Title: S-adenosylmethionine synthase (MAT2A), Bos taurus

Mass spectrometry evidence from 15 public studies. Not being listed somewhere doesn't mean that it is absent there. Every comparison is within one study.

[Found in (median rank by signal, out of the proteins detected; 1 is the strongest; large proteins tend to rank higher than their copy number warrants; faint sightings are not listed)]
• submandibular gland [#390 of 3100 (1 study)]
• Brie cheese (microbial community with Bos taurus) [#370 of 1400 (1 study)]
• kidney [#750 of 5200 (1 study)]
• myoblasts [#750 of 4800 (1 study)]
• blastocyst [#600 of 2300 (1 study)]
• MDBK cells (Bos taurus with Caprine alphaherpesvirus 1) [#780 of 3100 (1 study)]
• MDBK cells [#890 of 3100 (1 study)]
• anterior pituitary [#1000 of 3800 (1 study)]
• vitreous humor [#610 of 1200 (1 study)]
• rumen epithelium [#980 of 3000 (1 study)]
• granulosa cells [#1400 of 4100 (1 study)]
• corpus luteum [#970 of 1700 (1 study)]
• arcuate nucleus [#1600 of 4300 (1 study)]
• testis [#1900 of 4400 (1 study)]

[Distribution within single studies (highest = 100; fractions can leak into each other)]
• oviduct decellularized extracellular matrix 100, endometrium decellularized extracellular matrix 88, ovarian medulla decellularized extracellular matrix 43, ovarian cortex decellularized extracellular matrix 43

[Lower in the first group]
• conventional differentiation medium vs undifferentiated myoblasts in myoblast medium — primary bovine myoblast lines derived from skeletal muscle and expanded in culture — 2.1-fold (n=2)

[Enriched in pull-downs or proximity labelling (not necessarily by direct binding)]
• anti-alpha4s pull-down vs OX8 control antibody pull-down — immunoprecipitates from bovine testis — 9-fold (n=4)